# Transcription factor SFP1 (SFP1) in Saccharomyces cerevisiae

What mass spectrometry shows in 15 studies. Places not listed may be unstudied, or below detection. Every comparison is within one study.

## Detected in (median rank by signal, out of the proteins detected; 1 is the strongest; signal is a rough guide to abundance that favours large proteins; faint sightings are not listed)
cultured cells: rank 2300 of 3800 (8 studies, middle half 1600 to 2500)

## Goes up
psr1 psr2 double deletion vs wild type — Saccharomyces cerevisiae P1 strain colonies grown 4 days on GMA medium — 2.1x (n=3)

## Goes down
46 °C for 30 min vs 25 °C — soluble fraction of Saccharomyces cerevisiae cultures — quantified only in 25 °C (n=3)
Zeocin vs untreated, in wild-type cells — chromatin fraction of alpha-factor G1-arrested Saccharomyces cerevisiae cells — 1.6x (n=3)
Zeocin vs untreated, in arp8 deletion cells — whole-cell extract of alpha-factor G1-arrested Saccharomyces cerevisiae cells — 1.4x (n=3)
oleate vs glucose as carbon source — whole cells of Saccharomyces cerevisiae strain BY4741 — 1.9x (n=4)

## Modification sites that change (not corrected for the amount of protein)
S132 phosphorylation (P32432): rapamycin for 1 h vs untreated, in npr1 deletion cells — Saccharomyces cerevisiae cells grown in synthetic dextrose complete medium — 3.1x lower (n=3)
S132 phosphorylation (P32432): nitrogen starvation vs exponential growth, wild type — Saccharomyces cerevisiae wild-type cells grown in synthetic dextrose complete medium — 4x lower (n=6)
S136 phosphorylation (P32432): rapamycin for 1 h vs untreated, in npr1 deletion cells — Saccharomyces cerevisiae cells grown in synthetic dextrose complete medium — 1.6x higher (n=3)
S136 phosphorylation (P32432): nitrogen starvation vs exponential growth, wild type — Saccharomyces cerevisiae wild-type cells grown in synthetic dextrose complete medium — 1.9x higher (n=6)
S170 phosphorylation (P32432): starvation vs exponential growth — Saccharomyces cerevisiae BY4741 cells — 1.8x lower (n=2)
S181 phosphorylation (P32432): rapamycin for 1 h vs untreated, in npr1 deletion cells — Saccharomyces cerevisiae cells grown in synthetic dextrose complete medium — 1.7x lower (n=3)
S183 phosphorylation (P32432): rapamycin for 1 h vs untreated, in npr1 deletion cells — Saccharomyces cerevisiae cells grown in synthetic dextrose complete medium — 1.9x lower (n=3)
S183 phosphorylation (P32432): starvation vs exponential growth — Saccharomyces cerevisiae BY4741 cells — quantified only in Exponential (n=2)
S209 phosphorylation (P32432): nitrogen starvation vs exponential growth, wild type — Saccharomyces cerevisiae wild-type cells grown in synthetic dextrose complete medium — 7x lower (n=6)
S84 phosphorylation (P32432): nitrogen starvation vs exponential growth, wild type — Saccharomyces cerevisiae wild-type cells grown in synthetic dextrose complete medium — 3.7x lower (n=6)